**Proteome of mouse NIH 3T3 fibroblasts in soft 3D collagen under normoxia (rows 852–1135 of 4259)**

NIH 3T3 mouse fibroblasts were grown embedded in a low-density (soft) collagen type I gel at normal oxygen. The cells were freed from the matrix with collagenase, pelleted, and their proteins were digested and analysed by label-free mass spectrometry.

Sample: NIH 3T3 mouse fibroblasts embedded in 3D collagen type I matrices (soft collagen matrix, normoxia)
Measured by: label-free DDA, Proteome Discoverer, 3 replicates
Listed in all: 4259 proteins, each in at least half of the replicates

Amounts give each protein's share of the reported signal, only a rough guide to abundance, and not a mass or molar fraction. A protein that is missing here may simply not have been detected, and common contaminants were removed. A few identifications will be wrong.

Prpf6: 200 ppm
Nmt1: 200 ppm
Dctn1: 200 ppm
Mesd: 200 ppm
Ppp1r12a: 200 ppm
Aldh9a1: 200 ppm
Slc25a11: 200 ppm
H1-1: 200 ppm
Api5: 200 ppm
Pck2: 200 ppm
Hsd17b10: 200 ppm
Capns1: 200 ppm
Atp13a1: 200 ppm
Psmb4: 200 ppm
Ide: 200 ppm
Pdcd5: 200 ppm
Farsb: 200 ppm
Supt16h: 200 ppm
Rps21: 200 ppm
Farsa: 200 ppm
Cp: 200 ppm
Itgb1: 200 ppm
Cpox: 190 ppm
Smchd1: 190 ppm
Bclaf1: 190 ppm
Eif3h: 190 ppm
Arf4: 190 ppm
Ezr: 190 ppm
Ergic3: 190 ppm
Tecr: 190 ppm
Pla2g4a: 190 ppm
Mapre1: 190 ppm
Gstm2: 190 ppm
Fxr1: 190 ppm
Rsl1d1: 190 ppm
Auh: 190 ppm
Snx9: 190 ppm
Plrg1: 190 ppm
Ola1: 190 ppm
Ddx46: 190 ppm
Dnm1l: 190 ppm
Tomm70: 190 ppm
Acads: 190 ppm
Mapk1: 190 ppm
Ufsp2: 190 ppm
Ppp1ca: 190 ppm
Hnrnpul2: 190 ppm
Rps27: 190 ppm
Gns: 190 ppm
Nsf: 190 ppm
Srp54: 190 ppm
Mrpl49: 190 ppm
Rbm22: 190 ppm
Ap2a2: 190 ppm
Snx12: 190 ppm
Fau: 190 ppm
Ap1b1: 190 ppm
Lnpep: 180 ppm
Zc3h4: 180 ppm
Rab18: 180 ppm
Suclg1: 180 ppm
Chmp1b2: 180 ppm
Sacm1l: 180 ppm
Rab31: 180 ppm
Ctnna1: 180 ppm
Gnai2: 180 ppm
Lman2: 180 ppm
Metap2: 180 ppm
Gtpbp4: 180 ppm
Atp5mf: 180 ppm
Bin1: 180 ppm
Psmd8: 180 ppm
Mif: 180 ppm
Tnpo1: 180 ppm
Hmgn2: 180 ppm
Pnp: 180 ppm
Rps12: 180 ppm
Psme2: 180 ppm
Sri: 180 ppm
Prkar2b: 180 ppm
Ak1: 180 ppm
Vcpip1: 180 ppm
Dlg1: 180 ppm
Blmh: 180 ppm
Thumpd1: 180 ppm
Myo1b: 180 ppm
Impa1: 180 ppm
Aimp1: 180 ppm
Abhd11: 170 ppm
Nop2: 170 ppm
Fah: 170 ppm
Ssrp1: 170 ppm
Eif5b: 170 ppm
Snrpd3: 170 ppm
Wdr12: 170 ppm
Gps1: 170 ppm
Dctn2: 170 ppm
Srm: 170 ppm
Nat10: 170 ppm
Tmem43: 170 ppm
Sfxn3: 170 ppm
Nomo1: 170 ppm
Shmt1: 170 ppm
Mlec: 170 ppm
Septin5: 170 ppm
Ifi202: 170 ppm
Atp5if1: 170 ppm
Arglu1: 170 ppm
Rcn1: 170 ppm
Sf3a3: 170 ppm
Prkar1a: 170 ppm
Eif4e: 170 ppm
Myef2: 170 ppm
Basp1: 170 ppm
Prp4k: 170 ppm
Polr2a: 170 ppm
Cbr3: 170 ppm
Scpep1: 170 ppm
Lamb1: 170 ppm
Tgfb1i1: 170 ppm
Psmb7: 170 ppm
Dek: 170 ppm
Abcf2: 170 ppm
Qars1: 170 ppm
Gls: 170 ppm
Samm50: 170 ppm
Baiap2: 170 ppm
Triobp: 170 ppm
Smarcc2: 170 ppm
Ppp2cb: 170 ppm
Map1b: 160 ppm
Sart3: 160 ppm
Thop1: 160 ppm
Sar1a: 160 ppm
Pacsin2: 160 ppm
Acot1: 160 ppm
Esyt2: 160 ppm
Emc7: 160 ppm
Chchd3: 160 ppm
Itpr3: 160 ppm
Hk2: 160 ppm
Dnpep: 160 ppm
Slc25a12: 160 ppm
Acsf2: 160 ppm
Cnot1: 160 ppm
Psmg3: 160 ppm
Glo1: 160 ppm
Eif2a: 160 ppm
Idi1: 160 ppm
Sf1: 160 ppm
Psme3: 160 ppm
Ccar2: 160 ppm
Ppic: 160 ppm
Nckap1: 160 ppm
Bub3: 160 ppm
Eif3f: 160 ppm
Itga5: 160 ppm
Acaca: 160 ppm
Afg3l2: 160 ppm
Aldh7a1: 160 ppm
Ppp3ca: 160 ppm
Cdc5l: 160 ppm
Spcs2: 160 ppm
Stat3: 160 ppm
Vps36: 160 ppm
H1-2: 160 ppm
Caprin1: 160 ppm
Dock7: 160 ppm
Ago2: 150 ppm
Hdac2: 150 ppm
Ifitm3: 150 ppm
Snu13: 150 ppm
Msh6: 150 ppm
Elob: 150 ppm
Ctnnd1: 150 ppm
Psmb3: 150 ppm
Msh2: 150 ppm
Atxn2l: 150 ppm
Gtf2i: 150 ppm
Atxn2: 150 ppm
Serpina3g: 150 ppm
Lsm4: 150 ppm
Grb2: 150 ppm
Polr2b: 150 ppm
Atp6v1c1: 150 ppm
Lxn: 150 ppm
Pc: 150 ppm
Pdxk: 150 ppm
Xpnpep1: 150 ppm
Me2: 150 ppm
Crtap: 150 ppm
P3h1: 150 ppm
Rab5a: 150 ppm
Acbd3: 150 ppm
Tcof1: 150 ppm
Snrpa1: 150 ppm
Lig1: 150 ppm
Aldh6a1: 150 ppm
Mogs: 150 ppm
Aprt: 150 ppm
Rbm39: 150 ppm
Opa1: 150 ppm
Arhgap1: 150 ppm
Macroh2a1: 150 ppm
Ptpn11: 150 ppm
Dbn1: 150 ppm
Cavin2: 150 ppm
Hnrnpdl: 150 ppm
Elp1: 150 ppm
Ttll12: 140 ppm
Pfkm: 140 ppm
Eif2b2: 140 ppm
Iars2: 140 ppm
Acot7: 140 ppm
Myg1: 140 ppm
Slirp: 140 ppm
Safb: 140 ppm
Fhl3: 140 ppm
Clpp: 140 ppm
Cul2: 140 ppm
Pdlim1: 140 ppm
Atp5f1e: 140 ppm
Ipo7: 140 ppm
Srpra: 140 ppm
Timm44: 140 ppm
Srsf5: 140 ppm
Pgam5: 140 ppm
Asph: 140 ppm
Cavin3: 140 ppm
Etf1: 140 ppm
Nfkb2: 140 ppm
Rap1a: 140 ppm
Rrs1: 140 ppm
Rsu1: 140 ppm
Gnpda2: 140 ppm
Supt5h: 140 ppm
Csde1: 140 ppm
Arl8b: 140 ppm
Skp1: 140 ppm
Mtdh: 140 ppm
Atp5f1d: 140 ppm
Ctbp1: 140 ppm
Capza2: 140 ppm
Ranbp3: 140 ppm
Dpy19l1: 140 ppm
Ak3: 140 ppm
Enah: 140 ppm
Washc4: 140 ppm
Ociad1: 140 ppm
Nudt21: 140 ppm
Mrps16: 140 ppm
Sec23ip: 140 ppm
Lmf2: 140 ppm
Pdap1: 130 ppm
Snrpe: 130 ppm
Rufy1: 130 ppm
Alad: 130 ppm
Atad3a: 130 ppm
Myo1d: 130 ppm
Scrib: 130 ppm
Prrc1: 130 ppm
Ndrg1: 130 ppm
Ugt1a7: 130 ppm
Uba6: 130 ppm
Adnp: 130 ppm
Fer: 130 ppm
Csnk2a1: 130 ppm
Pabpn1: 130 ppm
Xpo5: 130 ppm
Actr1b: 130 ppm
Dpysl3: 130 ppm
Fmr1: 130 ppm
Sh3gl1: 130 ppm
Gas7: 130 ppm
U2af1: 130 ppm
Cox5a: 130 ppm
Ppm1g: 130 ppm
Eif5: 130 ppm
Ankrd17: 130 ppm
Rrm1: 130 ppm
Letm1: 130 ppm
Csrp2: 130 ppm
Hprt1: 130 ppm
Abcf1: 130 ppm